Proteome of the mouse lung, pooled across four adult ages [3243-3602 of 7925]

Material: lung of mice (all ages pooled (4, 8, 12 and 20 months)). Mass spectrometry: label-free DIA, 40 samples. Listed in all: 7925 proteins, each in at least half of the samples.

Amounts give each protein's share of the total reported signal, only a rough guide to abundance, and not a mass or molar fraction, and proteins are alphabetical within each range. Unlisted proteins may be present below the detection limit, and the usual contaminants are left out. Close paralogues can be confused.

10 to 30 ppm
symbol	protein_name
Aarsd1	Alanyl-tRNA editing protein Aarsd1
Abi3	ABI gene family member 3
Abraxas2	BRISC complex subunit Abraxas 2
Acbd3	Golgi resident protein GCP60
Acp2	Lysosomal acid phosphatase
Acy1	Aminoacylase-1
Adam17	Disintegrin and metalloproteinase domain-containing protein 17
Adam9	Disintegrin and metalloproteinase domain-containing protein 9
Adcy4	Adenylate cyclase type 4
Adgrl2	Adhesion G protein-coupled receptor L2
Ag2	Uncharacterized protein C11orf96 homolog
Aida	Axin interactor, dorsalization-associated protein
Alg2	Alpha-1,3/1,6-mannosyltransferase ALG2
Alox15	Polyunsaturated fatty acid lipoxygenase ALOX15
Ankrd17	Ankyrin repeat domain-containing protein 17
Ano10	Anoctamin-10
Anxa9	Annexin A9
Aox1	Aldehyde oxidase 1
Araf	Serine/threonine-protein kinase A-Raf
Arhgap45	Rho GTPase-activating protein 45
Arhgef26	Rho guanine nucleotide exchange factor (GEF) 26
Armc1	Armadillo repeat-containing protein 1
Arsa	Arylsulfatase A
Aspscr1	Tether containing UBX domain for GLUT4
Atp6ap1	V-type proton ATPase subunit S1
Bag1	BAG family molecular chaperone regulator 1
Bag5	BAG family molecular chaperone regulator 5
Baiap2l1	BAR/IMD domain-containing adapter protein 2-like 1
Bckdhb	2-oxoisovalerate dehydrogenase subunit beta, mitochondrial
Bles03	UPF0696 protein C11orf68 homolog
C6	Complement component C6
C8g	Complement component C8 gamma chain
Camk1	Calcium/calmodulin-dependent protein kinase type 1
Casp8	Caspase-8
Cbx5	Chromobox protein homolog 5
Cc2d1b	Coiled-coil and C2 domain-containing protein 1B
Ccl21a	C-C motif chemokine 21a
Cd177	CD177 antigen
Cd300lg	CMRF35-like molecule 9
Cd63	CD63 antigen
Cdc23	Cell division cycle protein 23 homolog
Cdc73	Parafibromin
Cdk4	Cyclin-dependent kinase 4
Cdk5	Cyclin-dependent kinase 5
Cdkn2aip	CDKN2A-interacting protein
Cdkn2c	Cyclin-dependent kinase 4 inhibitor C
Cert1	Ceramide transfer protein
Ces1	Liver carboxylesterase 1
Cfdp1	Craniofacial development protein 1
Cgnl1	Cingulin-like protein 1
Ciao1	Probable cytosolic iron-sulfur protein assembly protein CIAO1
Cisd3	CDGSH iron-sulfur domain-containing protein 3, mitochondrial
Clip2	CAP-Gly domain-containing linker protein 2
Clns1a	Methylosome subunit pICln
Cmip	C-Maf-inducing protein
Coa6	Cytochrome c oxidase assembly factor 6 homolog
Commd3	COMM domain-containing protein 3
Commd6	COMM domain-containing protein 6
Comtd1	Catechol O-methyltransferase domain-containing protein 1
Coq8a	Atypical kinase COQ8A, mitochondrial
Cpn2	Carboxypeptidase N subunit 2
Cpox	Oxygen-dependent coproporphyrinogen-III oxidase, mitochondrial
Cpsf3	Cleavage and polyadenylation specificity factor subunit 3
Cpt1b	Carnitine O-palmitoyltransferase 1, muscle isoform
Cryzl2	Quinone oxidoreductase-like protein 2
Cstf1	Cleavage stimulation factor subunit 1
Cul2	Cullin-2
Cxcl12	Stromal cell-derived factor 1
Cystm1	Cysteine-rich and transmembrane domain-containing protein 1
Cyth1	Cytohesin-1
Ddrgk1	DDRGK domain-containing protein 1
Dera	Deoxyribose-phosphate aldolase
Derpc	Decreased expression in renal and prostate cancer protein
Dhrs11	Dehydrogenase/reductase SDR family member 11
Dhx36	ATP-dependent DNA/RNA helicase DHX36
Diaph2	Protein diaphanous homolog 2
Dlgap4	Disks large-associated protein 4
Dnajc13	DnaJ heat shock protein family (Hsp40) member C13
Dnajc7	DnaJ homolog subfamily C member 7
Dnmt1	DNA (cytosine-5)-methyltransferase 1
Dock1	Dedicator of cytokinesis protein 1
Dock2	Dedicator of cytokinesis protein 2
Dop1b	Protein DOP1B
Dpp9	Dipeptidyl peptidase 9
Dpt	Dermatopontin
Drap1	Dr1-associated corepressor
Drg2	Developmentally-regulated GTP-binding protein 2
Dtd1	D-aminoacyl-tRNA deacylase 1
Eefsec	Selenocysteine-specific elongation factor
Egfr	Epidermal growth factor receptor
Ehbp1l1	EH domain-binding protein 1-like protein 1
Ehhadh	Peroxisomal bifunctional enzyme
Ei24	Etoposide-induced protein 2.4
Elmo2	Engulfment and cell motility protein 2
Eml4	Echinoderm microtubule-associated protein-like 4
Eny2	Transcription and mRNA export factor ENY2
Epb41l3	Band 4.1-like protein 3
Epdr1	Mammalian ependymin-related protein 1
Epn3	Epsin-3
Eps8l1	Epidermal growth factor receptor kinase substrate 8-like protein 1
Ercc4	DNA repair endonuclease XPF
Ermp1	Endoplasmic reticulum metallopeptidase 1
Exoc1	Exocyst complex component 1
Exoc5	Exocyst complex component 5
F10	Coagulation factor X
F3	Tissue factor
Fads2	Acyl-CoA 6-desaturase
Fam136a	Protein FAM136A
Fam241b	Protein FAM241B
Fam3c	Protein FAM3C
Fbxo22	F-box only protein 22
Fbxo6	F-box only protein 6
Fgd5	FYVE, RhoGEF and PH domain-containing protein 5
Fkbp15	FK506-binding protein 15
Fnbp1	Formin-binding protein 1
Gak	Cyclin-G-associated kinase
Gatad2a	Transcriptional repressor p66 alpha
Gatad2b	Transcriptional repressor p66-beta
Gbf1	Golgi-specific brefeldin A-resistance guanine nucleotide exchange factor 1
Gcat	2-amino-3-ketobutyrate coenzyme A ligase, mitochondrial
Gcsh	Glycine cleavage system H protein, mitochondrial
Gfer	FAD-linked sulfhydryl oxidase ALR
Gga2	ADP-ribosylation factor-binding protein GGA2
Gimap8	GTPase IMAP family member 8
Gngt2	Guanine nucleotide-binding protein G(I)/G(S)/G(O) subunit gamma-T2
Gpc4	Glypican-4
Grk5	G protein-coupled receptor kinase 5
Gstm3	Glutathione S-transferase Mu 3
Gucy1a2	Guanylate cyclase
Gys1	Glycogen [starch] synthase, muscle
H1-3	Histone H1.3
H2-DMb1	Class II histocompatibility antigen, M beta 1 chain
Hccs	Holocytochrome c-type synthase
Hdgfl3	Hepatoma-derived growth factor-related protein 3
Hectd3	E3 ubiquitin-protein ligase HECTD3
Heg1	Protein HEG homolog 1
Hgsnat	Heparan-alpha-glucosaminide N-acetyltransferase
Hk2	Hexokinase-2
Hspb6	Heat shock protein beta-6
Htra2	Serine protease HTRA2, mitochondrial
Ifi211	Interferon-activable protein 211
Ift22	Intraflagellar transport protein 22 homolog
Ighv7-3	Immunoglobulin heavy variable 7-3
Igkv4-55	Immunoglobulin kappa variable 4-55
Igkv5-48	Immunoglobulin kappa variable 5-48
Igkv8-24	Immunoglobulin kappa chain variable 8-24
Iglc1	Immunoglobulin lambda constant 1
Ik	Protein Red
Ilvbl	2-hydroxyacyl-CoA lyase 2
Inf2	Inverted formin-2
Inpp5k	Inositol polyphosphate 5-phosphatase K
Iqub	IQ motif and ubiquitin-like domain-containing protein
Irgm2	Immunity-related GTPase family M protein 2
Irgq	Immunity-related GTPase family Q protein
Isca2	Iron-sulfur cluster assembly 2 homolog, mitochondrial
Iscu	Iron-sulfur cluster assembly enzyme ISCU
Itgal	Integrin alpha-L
Itgax	Integrin alpha-X
Itgb6	Integrin beta-6
Itpr3	Inositol 1,4,5-trisphosphate-gated calcium channel ITPR3
Itsn1	Intersectin-1
Jpt1	Jupiter microtubule associated homolog 1
Kank4	KN motif and ankyrin repeat domain-containing protein 4
Kif2a	Kinesin-like protein KIF2A
Klkb1	Plasma kallikrein
Kpna3	Importin subunit alpha-4
L3hypdh	Trans-L-3-hydroxyproline dehydratase
Ldah	Lipid droplet-associated hydrolase
Lifr	Leukemia inhibitory factor receptor
Limd2	LIM domain-containing protein 2
Llgl1	Lethal(2) giant larvae protein homolog 1
Lnpk	Endoplasmic reticulum junction formation protein lunapark
Lpar1	Lysophosphatidic acid receptor 1
Lpgat1	Acyl-CoA:lysophosphatidylglycerol acyltransferase 1
Lrrc1	Leucine-rich repeat-containing protein 1
Luc7l3	Luc7-like protein 3
Mab21l4	Protein mab-21-like 4
Map2k6	Dual specificity mitogen-activated protein kinase kinase 6
Map4k3	Mitogen-activated protein kinase kinase kinase kinase 3
Mapk9	Mitogen-activated protein kinase 9
Mat1a	S-adenosylmethionine synthase isoform type-1
Mboat7	Membrane-bound acylglycerophosphatidylinositol O-acyltransferase MBOAT7
Mcc	Mutated in colorectal cancers
Metap1	Methionine aminopeptidase 1
Mink1	Misshapen-like kinase 1
Mlycd	Malonyl-CoA decarboxylase, mitochondrial
Mndal	Myeloid cell nuclear differentiation antigen-like protein
Mob2	MOB kinase activator 2
Mospd2	Motile sperm domain-containing protein 2
Mrps5	Small ribosomal subunit protein uS5m
Mta1	Metastasis-associated protein MTA1
Mtmr2	Phosphatidylinositol-3,5-bisphosphate 3-phosphatase MTMR2
Mtor	Serine/threonine-protein kinase mTOR
Mtx2	Metaxin-2
Mydgf	Myeloid-derived growth factor
Myo1g	Unconventional myosin-Ig
Myom1	Myomesin-1
Myom3	Myomesin-3
Mzb1	Marginal zone B- and B1-cell-specific protein
Naa50	N-alpha-acetyltransferase 50
Nadk2	NAD kinase 2, mitochondrial
Naprt	Nicotinate phosphoribosyltransferase
Nat2	Arylamine N-acetyltransferase 2
Ncoa5	Nuclear receptor coactivator 5
Ndrg3	Protein NDRG3
Nedd4l	E3 ubiquitin-protein ligase NEDD4-like
Nfkb2	Nuclear factor NF-kappa-B p100 subunit
Nid2	Nidogen-2
Nkx2-1	Homeobox protein Nkx-2.1
Nmi	N-myc-interactor
Nop10	H/ACA ribonucleoprotein complex subunit 3
Nsun2	RNA cytosine C(5)-methyltransferase NSUN2
Nt5c2	Cytosolic purine 5'-nucleotidase
Nudcd2	NudC domain-containing protein 2
Nudt2	Bis(5'-nucleosyl)-tetraphosphatase [asymmetrical]
Nup153	Nuclear pore complex protein Nup153
Nup155	Nuclear pore complex protein Nup155
Nup205	Nucleoporin 205
Nup58	Nucleoporin p58/p45
Nxt2	NTF2-related export protein 2
Ogt	UDP-N-acetylglucosamine--peptide N-acetylglucosaminyltransferase 110 kDa subunit
Osgep	tRNA N6-adenosine threonylcarbamoyltransferase
P01646	Ig kappa chain V-V region HP 123E6
Pag1	Phosphoprotein associated with glycosphingolipid-enriched microdomains 1
Pank4	4'-phosphopantetheine phosphatase
Pard3b	Partitioning defective 3 homolog B
Pdcd4	Programmed cell death protein 4
Pdlim4	PDZ and LIM domain protein 4
Pdpr	Pyruvate dehydrogenase phosphatase regulatory subunit, mitochondrial
Pds5a	Sister chromatid cohesion protein PDS5 homolog A
Peak1	Inactive tyrosine-protein kinase PEAK1
Pfdn4	Prefoldin subunit 4
Phactr4	Phosphatase and actin regulator 4
Pigk	GPI-anchor transamidase
Pik3c3	Phosphatidylinositol 3-kinase catalytic subunit type 3
Pik3r4	Phosphoinositide 3-kinase regulatory subunit 4
Pip4p1	Type 1 phosphatidylinositol 4,5-bisphosphate 4-phosphatase
Pla2g15	Lysosomal phospholipase A and acyltransferase
Plin2	Perilipin-2
Plrg1	Pleiotropic regulator 1
Pmpca	Mitochondrial-processing peptidase subunit alpha
Pofut1	GDP-fucose protein O-fucosyltransferase 1
Polr2b	DNA-directed RNA polymerase II subunit RPB2
Polr2e	DNA-directed RNA polymerases I, II, and III subunit RPABC1
Ppif	Peptidyl-prolyl cis-trans isomerase F, mitochondrial
Ppp1r11	E3 ubiquitin-protein ligase PPP1R11
Ppp1r21	Protein phosphatase 1 regulatory subunit 21
Prkcz	Protein kinase C zeta type
Prnp	Major prion protein
Prpf3	U4/U6 small nuclear ribonucleoprotein Prp3
Prpf38a	Pre-mRNA-splicing factor 38A
Prpf38b	Pre-mRNA-splicing factor 38B
Prpf4	U4/U6 small nuclear ribonucleoprotein Prp4
Prrc2c	Protein PRRC2C
Prune1	Exopolyphosphatase PRUNE1
Psme3	Proteasome activator complex subunit 3
Psph	Phosphoserine phosphatase
Ptprf	Receptor-type tyrosine-protein phosphatase F
Pvr	Poliovirus receptor
Pycard	Apoptosis-associated speck-like protein containing a CARD
Q8VE95	UPF0598 protein C8orf82 homolog
Rab3c	Ras-related protein Rab-3C
Rae1	mRNA export factor
Rap2b	Ras-related protein Rap-2b
Rbm10	RNA-binding protein 10
Rbm12	RNA-binding protein 12
Rbm5	RNA-binding protein 5
Rdh10	Retinol dehydrogenase 10
Reps1	RalBP1-associated Eps domain-containing protein 1
Retreg3	Reticulophagy regulator 3
Rimoc1	RAB7A-interacting MON1-CCZ1 complex subunit 1
Rnaset2a/Rnaset2b	Ribonuclease T2-A
Robo4	Roundabout homolog 4
Rps6ka4	Ribosomal protein S6 kinase alpha-4
Rragc	Ras-related GTP-binding protein C
Sart1	U4/U6.U5 tri-snRNP-associated protein 1
Scamp1	Secretory carrier-associated membrane protein 1
Scamp2	Secretory carrier-associated membrane protein 2
Scarf2	Scavenger receptor class F member 2
Scg2	Secretogranin-2
Scpep1	Retinoid-inducible serine carboxypeptidase
Scrn3	Secernin-3
Sec63	Translocation protein SEC63 homolog
Selenoh	Selenoprotein H
Sema3c	Semaphorin-3C
Sf3b4	Splicing factor 3B subunit 4
Sfxn2	Sideroflexin-2
Sgcb	Beta-sarcoglycan
Sgpp1	Sphingosine-1-phosphate phosphatase 1
Sh3bp1	SH3 domain-binding protein 1
Shoc2	Leucine-rich repeat protein SHOC-2
Shtn1	Shootin-1
Sigmar1	Sigma non-opioid intracellular receptor 1
Sin3a	Paired amphipathic helix protein Sin3a
Skic2	Superkiller complex protein 2
Slc11a2	Natural resistance-associated macrophage protein 2
Slc1a5	Neutral amino acid transporter B(0)
Slc25a22	Mitochondrial glutamate carrier 1
Slc39a4	Zinc transporter ZIP4
Slc39a7	Zinc transporter SLC39A7
Smarcd2	SWI/SNF-related matrix-associated actin-dependent regulator of chromatin subfamily D member 2
Specc1	Cytospin-B
Spn	Leukosialin
Spns1	Protein spinster homolog 1
Spock2	Testican-2
Srpra	Signal recognition particle receptor subunit alpha
Srprb	Signal recognition particle receptor subunit beta
Srsf9	Serine/arginine-rich splicing factor 9
Stx3	Syntaxin-3
Supt4h1a	Transcription elongation factor SPT4-A
Susd2	Sushi domain-containing protein 2
Syk	Tyrosine-protein kinase SYK
Tbc1d15	TBC1 domain family member 15
Tbc1d9b	TBC1 domain family member 9B
Tbl2	Transducin beta-like protein 2
Tek	Angiopoietin-1 receptor
Tha1	L-threonine aldolase
Them6	Protein THEM6
Thumpd3	tRNA (guanine(6)-N(2))-methyltransferase THUMP3
Timm10	Mitochondrial import inner membrane translocase subunit Tim10
Tle3	Transducin-like enhancer protein 3
Tmbim6	Bax inhibitor 1
Tmem160	Transmembrane protein 160
Tmem19	Transmembrane protein 19
Tmem201	Transmembrane protein 201
Tmem63a	Mechanosensitive cation channel TMEM63A
Tmem63b	Mechanosensitive cation channel TMEM63B
Tmlhe	Trimethyllysine dioxygenase, mitochondrial
Traf2	TNF receptor-associated factor 2
Trappc11	Trafficking protein particle complex subunit 11
Trappc12	Trafficking protein particle complex subunit 12
Trappc2l	Trafficking protein particle complex subunit 2-like protein
Trim72	Tripartite motif-containing protein 72
Trip6	Thyroid receptor-interacting protein 6
Ube2o	(E3-independent) E2 ubiquitin-conjugating enzyme UBE2O
Ube4a	Ubiquitin conjugation factor E4 A
Ubl3	Ubiquitin-like protein 3
Ubl4a	Ubiquitin-like protein 4A
Ublcp1	Ubiquitin-like domain-containing CTD phosphatase 1
Ubxn4	UBX domain-containing protein 4
Ubxn6	UBX domain-containing protein 6
Ubxn7	UBX domain-containing protein 7
Unc13d	Protein unc-13 homolog D
Usp8	Ubiquitin carboxyl-terminal hydrolase 8
Vkorc1l1	Vitamin K epoxide reductase complex subunit 1-like protein 1
Vps11	Vacuolar protein sorting-associated protein 11 homolog
Vps18	Vacuolar protein sorting-associated protein 18 homolog
Vps26c	Vacuolar protein sorting-associated protein 26C
Vps33b	Vacuolar protein sorting-associated protein 33B
Vps51	Vacuolar protein sorting-associated protein 51 homolog
Washc3	WASH complex subunit 3
Washc4	WASH complex subunit 4
Washc5	WASH complex subunit 5
Wdfy4	WD repeat- and FYVE domain-containing protein 4
Wdr11	WD repeat-containing protein 11
Yipf4	Protein YIPF4
Ythdf3	YTH domain-containing family protein 3
Zcchc8	Zinc finger CCHC domain-containing protein 8
Zfr	Zinc finger RNA-binding protein
Zfyve21	Zinc finger FYVE domain-containing protein 21